**Exocyst complex component 3 (exoc3), Danio rerio [Q7ZVS2]**

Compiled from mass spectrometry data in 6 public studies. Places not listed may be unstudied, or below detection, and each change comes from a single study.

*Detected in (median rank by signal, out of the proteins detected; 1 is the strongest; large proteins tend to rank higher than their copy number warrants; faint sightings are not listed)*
  sperm — #800 of 4700 (1 study)
  atrium — #2800 of 5300 (1 study)
  liver — #2900 of 5200 (1 study)
  ventricle — #3100 of 5000 (1 study)
  PAC2 cells — #3700 of 6400 (1 study)
  larva — #3700 of 6000 (1 study)
  larval trunk — #4700 of 6800 (1 study)